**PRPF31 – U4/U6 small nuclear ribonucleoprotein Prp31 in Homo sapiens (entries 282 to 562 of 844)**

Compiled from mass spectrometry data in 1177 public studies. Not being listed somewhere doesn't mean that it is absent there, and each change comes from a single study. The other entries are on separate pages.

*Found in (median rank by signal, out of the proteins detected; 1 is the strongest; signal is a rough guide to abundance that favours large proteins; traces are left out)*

• OCI-Ly1 cells  rank 1800 of 7900 (1 study)
• iPSC-derived astrocytes (Homo sapiens with JC polyomavirus)  rank 1800 of 7600 (1 study)
• Ramos cells  rank 1400 of 4500 (5 studies, 970 to 2300)
• CD3+ T cells  rank 1100 of 3100 (1 study)
• limbal epithelial stem cells  rank 1300 of 4100 (1 study)
• C1R cells  rank 970 of 2200 (1 study)
• stem cell-derived islets  rank 1400 of 4700 (1 study)
• pancreatic cancer cells  rank 1600 of 6300 (3 studies, 1300 to 2100)
• SUP-T1 cells  rank 1100 of 2700 (2 studies, 1000 to 1100)
• BJ-5ta cells  rank 1600 of 6400 (1 study)
• Ewing sarcoma xenograft tumors (Homo sapiens with Mus musculus)  rank 1500 of 5600 (1 study)
• PNT1A cells  rank 1500 of 5300 (1 study)
• hTERT RPE-1 cells  rank 1800 of 7800 (2 studies, 1700 to 2000)
• A1847 cells  rank 1400 of 4400 (1 study)
• MDA-MB-231 cells  rank 1400 of 4700 (35 studies, middle half 1100 to 1800)
• right atrial appendage  rank 1300 of 3900 (1 study)
• lymphoblastoid cells  rank 1300 of 3600 (2 studies, 1000 to 1500)
• IGROV1 cells  rank 1500 of 5200 (1 study)
• kidney tubular epithelial cells  rank 2000 of 9200 (1 study)
• HSB-2 cells  rank 1200 of 3300 (1 study)
• OECM-1 cells  rank 1700 of 6700 (1 study)
• MOLT-16 cells  rank 1200 of 3400 (1 study)
• fibroblasts (Homo sapiens with Murine respirovirus)  rank 1800 of 7300 (1 study)
• iPSC-derived astrocytes  rank 1800 of 6800 (4 studies, 1300 to 3400)
• MAST109 cells  rank 2000 of 8700 (1 study)
• HPNE cells  rank 1500 of 4900 (1 study)
• BEAS-2B cells  rank 1500 of 5100 (2 studies, 1300 to 1700)
• bone marrow stromal stem cells  rank 1300 of 3700 (1 study)
• bone marrow plasma cells  rank 1500 of 4900 (2 studies, 1200 to 1800)
• THP-1 cells  rank 1500 of 5000 (16 studies, middle half 1100 to 1700)
• NCI-H1975 cells  rank 1600 of 5500 (2 studies, 1300 to 1900)
• ALL-SIL cells  rank 1200 of 3300 (1 study)
• T-REx-293 cells  rank 1800 of 7100 (2 studies, 1400 to 2200)
• T24 cells  rank 1600 of 5700 (3 studies, 1000 to 2000)
• U937 cells  rank 1600 of 5400 (6 studies, 840 to 2400)
• Mast97 cells  rank 2000 of 8700 (1 study)
• proximal tubular epithelial cells  rank 1700 of 6400 (1 study)
• HFFF-TERT fibroblasts (Homo sapiens with human cytomegalovirus)  rank 1600 of 5800 (1 study)
• Huh7 xenograft tumor (Homo sapiens with Mus musculus)  rank 1400 of 4400 (1 study)
• Huh-7 Lunet cells  rank 1100 of 2700 (1 study)
• colon cancer cells  rank 1700 of 6100 (1 study)
• HFFF-TERT fibroblasts (Homo sapiens with Human betaherpesvirus 5)  rank 1800 of 7000 (2 studies, 1700 to 2000)
• WPMY-1 cells  rank 1200 of 3100 (1 study)
• pleura  rank 1600 of 5500 (1 study)
• A431 cells  rank 1700 of 6200 (4 studies, 1200 to 2000)
• stem cell-derived cerebral organoids  rank 1600 of 5600 (1 study)
• NCI-H23 cells  rank 1700 of 6100 (2 studies)
• LX-2 cells  rank 1900 of 7300 (2 studies, 1500 to 2300)
• intestinal epithelial cell monolayers  rank 1600 of 5500 (1 study)
• A549-hACE2 cells  rank 1800 of 6700 (1 study)
• breast cell lines  rank 1100 of 2300 (1 study)
• iPSC-derived cardiomyocyte differentiation culture  rank 1400 of 4400 (1 study)
• UM-UC-3 cells  rank 1400 of 4100 (2 studies, 1200 to 1600)
• brain endothelial cells  rank 2000 of 8500 (1 study)
• colorectal tumor  rank 1600 of 5100 (4 studies, 530 to 2100)
• 451Lu cells  rank 1400 of 4000 (1 study)
• LS1034 cells  rank 2000 of 7900 (1 study)
• MM6 cells  rank 1700 of 5900 (1 study)
• HFFF2 cells  rank 1800 of 6700 (1 study)
• LN-229 cells  rank 1200 of 2900 (1 study)
• A549-hACE2 cells (Homo sapiens with Severe acute respiratory syndrome coronavirus 2)  rank 1800 of 6700 (1 study)
• differentiated neurons  rank 1300 of 3200 (1 study)
• astrocytes  rank 1400 of 4000 (3 studies, 1300 to 2200)
• Mono-Mac-6 cells  rank 1700 of 6000 (1 study)
• SK-N-SH cells (Homo sapiens with Severe acute respiratory syndrome coronavirus 2)  rank 1500 of 4600 (1 study)
• JHOC-5 cells  rank 1900 of 6900 (2 studies, 1700 to 2000)
• fibroblasts  rank 1800 of 6800 (5 studies, 860 to 2600)
• pericytes  rank 1800 of 6500 (1 study)
• HK-2 cells  rank 1500 of 4600 (2 studies, 1300 to 1800)
• Panc 10.05 cells  rank 1700 of 5500 (1 study)
• NCI-H2030 cells  rank 1700 of 5600 (2 studies, 1500 to 1900)
• THP-1 macrophages (Homo sapiens with Vaccinia virus)  rank 1900 of 7200 (1 study)
• 1411H cells  rank 1000 of 2100 (1 study)
• MEG-01 cells  rank 1900 of 7300 (2 studies, 1400 to 2500)
• BT-549 cells  rank 1700 of 5900 (4 studies, 790 to 1900)
• valve interstitial cells  rank 2000 of 7600 (1 study)
• NCH82 cells  rank 1200 of 2600 (1 study)
• CD8+ T cell clones  rank 1200 of 2800 (1 study)
• AC16 cells (Homo sapiens with Severe acute respiratory syndrome coronavirus 2)  rank 1500 of 4400 (1 study)
• Purkinje cells  rank 1300 of 3400 (1 study)
• ventricular zone  rank 1200 of 2600 (1 study)
• PSN1 cells  rank 2200 of 8900 (1 study)
• Capan-2 cells  rank 1600 of 4900 (1 study)
• LM3 cells  rank 1700 of 5300 (1 study)
• SEM cells  rank 2100 of 8100 (1 study)
• HUVEC  rank 1900 of 6500 (5 studies, 1400 to 2700)
• HepAD38 cells  rank 1500 of 4400 (1 study)
• intrahepatic cholangiocarcinoma cell lines  rank 1200 of 2700 (1 study)
• A549 cells (Homo sapiens with Severe acute respiratory syndrome coronavirus 2)  rank 1500 of 4100 (4 studies, 1200 to 2000)
• AML cells  rank 1800 of 5800 (4 studies, 940 to 2600)
• skeletal muscle fibers  rank 1100 of 2400 (1 study)
• NB1 cells  rank 2100 of 8300 (2 studies)
• HFFF2 cells (Homo sapiens with Human betaherpesvirus 5)  rank 1900 of 6800 (1 study)
• A549 cells (Homo sapiens with Influenza A virus)  rank 2000 of 7100 (4 studies, 1700 to 2000)
• HepG2 cells  rank 1800 of 5800 (21 studies, middle half 1500 to 2000)
• induced regulatory T cells  rank 1400 of 3500 (1 study)
• bone marrow mesenchymal stem cells  rank 1700 of 5500 (2 studies, 1100 to 2400)
• Panc-1 cells  rank 1900 of 6600 (5 studies, 1600 to 2300)
• hCMEC/D3 cells  rank 1700 of 5500 (2 studies, 560 to 2900)
• urinary bladder  rank 1600 of 4600 (1 study)
• BT-20 cells  rank 1800 of 6000 (2 studies, 1800 to 1900)
• HPAF-II cells  rank 1600 of 4900 (1 study)
• Huh1 cells  rank 1800 of 5900 (2 studies, 1600 to 2000)
• glioblastoma cells  rank 1900 of 6400 (5 studies, 1300 to 2700)
• SCC-25 cells  rank 1300 of 3300 (1 study)
• lung endothelial cells  rank 2200 of 8500 (1 study)
• PEO1 cells  rank 1900 of 6300 (1 study)
• breast tumor  rank 1600 of 4600 (5 studies, 1400 to 2200)
• H1975 cells  rank 1300 of 3000 (1 study)
• Huh7 cells (Homo sapiens with Severe acute respiratory syndrome coronavirus 2)  rank 1800 of 5900 (2 studies, 1300 to 2300)
• NCI-H1650 cells  rank 1400 of 3300 (1 study)
• DKFZ-BT40 cells  rank 1800 of 5600 (1 study)
• WM239A cells  rank 2000 of 7200 (1 study)
• ChiPS4 cells  rank 1500 of 3900 (1 study)
• blastocyst  rank 1800 of 5800 (1 study)
• kidney endothelial cells  rank 2200 of 8500 (1 study)
• H460 cells  rank 1700 of 4800 (2 studies, 1400 to 1900)
• IMR-90 cells  rank 2100 of 7500 (1 study)
• CD8+ T cells  rank 1200 of 2600 (3 studies, 1000 to 1200)
• intermediate monocytes  rank 1500 of 4100 (1 study)
• fibroblasts (Homo sapiens with human cytomegalovirus)  rank 2000 of 6600 (1 study)
• patient-derived glioblastoma cells  rank 1500 of 4100 (1 study)
• pancreatic tumor  rank 2200 of 8200 (2 studies, 2000 to 2400)
• activated CD4+ T cells  rank 1400 of 3400 (1 study)
• iPSC-derived cardiomyocytes  rank 1600 of 4600 (8 studies, middle half 1400 to 1900)
• SK-N-SH cells  rank 1400 of 3300 (1 study)
• coronary artery endothelial cells  rank 1500 of 3900 (4 studies, 1100 to 1900)
• ovarian carcinoma  rank 1600 of 4400 (1 study)
• esophagus  rank 1900 of 5800 (3 studies, 1600 to 2100)
• SK-N-SH cells (Homo sapiens with Japanese encephalitis virus)  rank 1400 of 3200 (1 study)
• cortical plate  rank 1200 of 2600 (1 study)
• liver endothelial cells  rank 2200 of 8400 (1 study)
• SK-BR-3 cells  rank 1800 of 5600 (3 studies, 1600 to 3000)
• MDA-MB-468 cells  rank 1800 of 5600 (5 studies, 1600 to 2400)
• granulosa cells  rank 1800 of 5200 (2 studies, 1700 to 1800)
• lung tumor  rank 1700 of 4700 (5 studies, 1500 to 2100)
• JeKo-1 cells  rank 1800 of 5500 (1 study)
• neuroepithelial stem cells  rank 1400 of 3200 (1 study)
• kidney  rank 1700 of 4500 (3 studies, 1500 to 1900)
• Caco-2 cells (Homo sapiens with Severe acute respiratory syndrome coronavirus 2)  rank 1800 of 5100 (4 studies, 1200 to 2000)
• blood outgrowth endothelial cells  rank 2300 of 8300 (1 study)
• K029A cells  rank 2000 of 6600 (1 study)
• naive B cells  rank 1400 of 3300 (2 studies, 1300 to 1600)
• A-498 cells  rank 1800 of 5300 (2 studies)
• brain microvascular endothelial cells  rank 1700 of 4900 (5 studies, 1600 to 2800)
• cardiac endothelial cells  rank 2300 of 8400 (1 study)
• HBEC3-KT cells  rank 1700 of 4600 (1 study)
• pericytes (Homo sapiens with Severe acute respiratory syndrome coronavirus 2)  rank 2000 of 6500 (1 study)
• SK-N-BE(2) cells  rank 2000 of 6600 (2 studies, 1800 to 2300)
• umbilical cord blood  rank 1200 of 2200 (1 study)
• cardiac fibroblasts  rank 1400 of 3200 (2 studies, 1300 to 1500)
• pericytes (Homo sapiens with Human immunodeficiency virus 1 with Severe acute respiratory syndrome coronavirus 2)  rank 2000 of 6500 (1 study)
• SW1990 cells  rank 2100 of 7000 (1 study)
• monocytes (Homo sapiens with Zika virus)  rank 1400 of 2800 (1 study)
• adrenal gland  rank 2100 of 6900 (2 studies, 1500 to 2700)
• enteroids  rank 2000 of 6300 (1 study)
• iPSC-derived retinal pigment epithelium  rank 2200 of 7600 (1 study)
• SK-N-SH cells (Homo sapiens with West Nile virus)  rank 1400 of 3200 (1 study)
• A431/CCKBR cells  rank 1500 of 3500 (1 study)
• NCI-H838 cells  rank 1400 of 3100 (1 study)
• aortic endothelial cells  rank 2000 of 6100 (2 studies)
• iPSC-derived neurons  rank 2100 of 6800 (6 studies, 1800 to 2400)
• trophoblast stem cells  rank 1900 of 5200 (2 studies, 1600 to 2100)
• SK-OV-3 cells  rank 1800 of 4800 (3 studies, 1700 to 1900)
• GAMG cells  rank 2100 of 7000 (2 studies, 1500 to 2800)
• pancreas  rank 2000 of 6200 (3 studies, 1800 to 2100)
• thyroid gland  rank 1700 of 4100 (2 studies, 1500 to 1800)
• MCF10A cells  rank 1700 of 4500 (10 studies, middle half 1400 to 2000)
• cardiac organoids  rank 1900 of 5200 (2 studies, 1600 to 2200)
• THP-1 cells (Homo sapiens with Semliki Forest virus)  rank 1800 of 4900 (1 study)
• A549 cells (Homo sapiens with Influenza B virus)  rank 1900 of 5300 (1 study)
• neuroblastoma cells  rank 1400 of 2700 (2 studies, 810 to 1900)
• colon organoids  rank 1800 of 4800 (2 studies, 1500 to 2100)
• RPE1 cells  rank 1600 of 3800 (4 studies, 1200 to 1800)
• H1299 cells  rank 2200 of 7300 (3 studies, 2200 to 3000)
• olfactory neuroepithelial cells  rank 1400 of 2900 (1 study)
• glioblastoma stem cells  rank 1400 of 2900 (2 studies, 1100 to 1800)
• brainstem organoids  rank 1400 of 3000 (1 study)
• iPSC-derived cardioids  rank 1800 of 4600 (1 study)
• dermal fibroblasts  rank 2000 of 5700 (9 studies, middle half 1800 to 2600)
• THP-1 macrophages  rank 1800 of 4800 (8 studies, middle half 1700 to 2000)
• BT40 cells  rank 1800 of 4600 (1 study)
• OCI-AML3 cells  rank 1700 of 4300 (3 studies, 1600 to 2500)
• liver metastasis  rank 2200 of 7000 (1 study)
• DLD-1 cells  rank 1600 of 3800 (9 studies, middle half 1600 to 1700)
• cardiac microtissues  rank 1400 of 2800 (1 study)
• tumor-associated macrophages  rank 1800 of 4700 (2 studies, 1500 to 2200)
• articular chondrocytes  rank 2300 of 7200 (1 study)
• spleen  rank 1500 of 3200 (1 study)
• OCI-AML2 cells  rank 1800 of 4400 (2 studies, 1700 to 1800)
• T47D cells  rank 1900 of 5200 (6 studies, 880 to 2400)
• iPSC-derived cortical neurons  rank 2000 of 5500 (2 studies, 1800 to 2200)
• SCC13 cells  rank 1800 of 4400 (1 study)
• IMR-32 cells  rank 1500 of 3200 (1 study)
• neural stem cell spheroids  rank 1400 of 2600 (1 study)
• cholangiocytes  rank 2300 of 7500 (1 study)
• LS174T cells  rank 1800 of 4700 (2 studies, 1700 to 2000)
• retinal pigment epithelium  rank 2300 of 7100 (1 study)
• NCI-H292 cells  rank 1200 of 2000 (1 study)
• H1688 cells  rank 1300 of 2200 (1 study)
• iPSC-derived midbrain progenitor cells  rank 2200 of 6700 (1 study)
• PC-3 and PC-3M cells  rank 1400 of 2600 (1 study)
• peripheral blood leukocytes  rank 1700 of 4100 (1 study)
• stem cell-derived cardiomyocyte aggregates  rank 1700 of 4000 (1 study)
• monocytes  rank 1500 of 3000 (3 studies, 1300 to 1900)
• HK-2 cells (Homo sapiens with Severe acute respiratory syndrome coronavirus 2)  rank 1800 of 4300 (1 study)
• mesenchymal stem cells  rank 1900 of 4800 (4 studies, 1400 to 2200)
• OE33 cells  rank 2000 of 5500 (1 study)
• Tig120 fibroblasts  rank 1600 of 3500 (1 study)
• dermal lymphatic endothelial cells  rank 1900 of 4600 (1 study)
• NT2-D1 cells  rank 1900 of 4800 (1 study)
• trophectoderm stem cells  rank 1500 of 3000 (1 study)
• tonsil  rank 2000 of 5000 (1 study)
• H1792 cells  rank 1500 of 2900 (1 study)
• VM-Cub-1 cells  rank 1400 of 2400 (1 study)
• OVSAHO cells  rank 2000 of 5000 (1 study)
• induced hepatocytes  rank 2100 of 5900 (1 study)
• U251 cells  rank 2300 of 6600 (2 studies, 1700 to 2800)
• CaOV3 cells  rank 2000 of 5000 (1 study)
• MUTZ-3 cells  rank 1800 of 4200 (1 study)
• hepatic stellate cells  rank 2300 of 6400 (1 study)
• 92-1 cells  rank 1500 of 2900 (1 study)
• H441 cells  rank 2500 of 7600 (3 studies, 1000 to 2900)
• cartilage chondrocytes  rank 1600 of 3100 (1 study)
• EBC-1 cells  rank 2000 of 5000 (2 studies)
• lung  rank 2100 of 5300 (6 studies, 1500 to 2700)
• HMEC-1 cells  rank 1600 of 3300 (1 study)
• honeycomb cyst airway  rank 1700 of 3500 (1 study)
• RMG-1 cells  rank 1400 of 2500 (1 study)
• DKFZ-BT66 cells  rank 2200 of 5700 (1 study)
• myoblasts  rank 1300 of 2000 (1 study)
• BJ fibroblasts  rank 1400 of 2500 (1 study)
• SK-N-BE(2) cells (Homo sapiens with Human alphaherpesvirus 3)  rank 2100 of 5600 (1 study)
• 2102Ep cells  rank 1600 of 3200 (1 study)
• ACHN cells  rank 1700 of 3400 (1 study)
• frontal lobe  rank 1600 of 2900 (1 study)
• mesangial cells  rank 2400 of 6800 (1 study)
• H4 neuroglioma cells  rank 1700 of 3500 (1 study)
• colorectal adenoma  rank 2100 of 5200 (2 studies, 1800 to 2400)
• skin fibroblasts  rank 1900 of 4300 (8 studies, middle half 1800 to 2700)
• LGG275 astrocytoma cells  rank 2100 of 5300 (1 study)
• SW48 cells  rank 1700 of 3400 (1 study)
• RPTEC/TERT1 cells  rank 1700 of 3300 (2 studies, 1400 to 2000)
• adipose-derived stem cells  rank 1600 of 3100 (1 study)
• MDA-MB-415 cells  rank 1900 of 4000 (1 study)
• kidney cortex  rank 2300 of 6200 (1 study)
• SNU-387 cells  rank 2300 of 6300 (2 studies, 2000 to 2700)
• monocyte-derived mature dendritic cells (Homo sapiens with Human alphaherpesvirus 2)  rank 1800 of 3900 (1 study)
• ABC-1 cells  rank 1700 of 3300 (1 study)
• bone marrow mesenchymal stromal cells  rank 2100 of 4800 (2 studies, 1900 to 2200)
• epidermis of skin equivalent  rank 1800 of 3700 (1 study)
• UPMM3 cells  rank 1700 of 3200 (1 study)
• MKN cells  rank 1400 of 2200 (1 study)
• N/TERT keratinocytes  rank 2000 of 4700 (1 study)
• differentiated neural progenitor cells  rank 2300 of 5900 (1 study)
• triple-negative breast cancer cells  rank 1400 of 2300 (1 study)
• SW1710 cells  rank 1500 of 2500 (1 study)
• Caco-2 cells  rank 2200 of 5200 (5 studies, 1500 to 4300)
• SKM-1 cells  rank 2300 of 6000 (1 study)
• Caki-1 cells  rank 1800 of 3400 (1 study)
• skin  rank 2000 of 4200 (4 studies, 1700 to 2900)
• podocytes  rank 1600 of 2900 (1 study)
• NUGC cells  rank 1400 of 2200 (1 study)
• HaCaT cells  rank 2300 of 5800 (5 studies, 1200 to 3200)
• foreskin fibroblasts  rank 2200 of 5100 (2 studies, 2100 to 2300)
• myotubes  rank 1800 of 3500 (2 studies, 1200 to 2400)
• ECRF24 cells  rank 1800 of 3300 (1 study)
• RERF-LC-KJ cells  rank 1700 of 3300 (1 study)
• pancreatic β-like cell spheroids  rank 1500 of 2400 (1 study)
• prefrontal cortex  rank 2800 of 8500 (1 study)
• liver spheroids  rank 2400 of 5900 (1 study)
• RCC4 cells  rank 2400 of 6300 (1 study)
• skeletal muscle myotubes  rank 1800 of 3400 (2 studies, 1600 to 2000)
• 143B cells  rank 2100 of 4500 (1 study)
• HFF-1 cells (Homo sapiens with Human betaherpesvirus 5)  rank 2200 of 5100 (1 study)
• KURAMOCHI cells  rank 2200 of 5100 (1 study)
• CHLA-266 cells  rank 1600 of 2700 (1 study)
• monocyte-derived macrophages  rank 2300 of 5700 (5 studies, 1900 to 3100)
• Expi293F cells  rank 1800 of 3400 (1 study)
• THP-1 cells (Homo sapiens with Mycobacterium marinum)  rank 1700 of 3100 (1 study)
• synovial fibroblasts  rank 2400 of 6000 (1 study)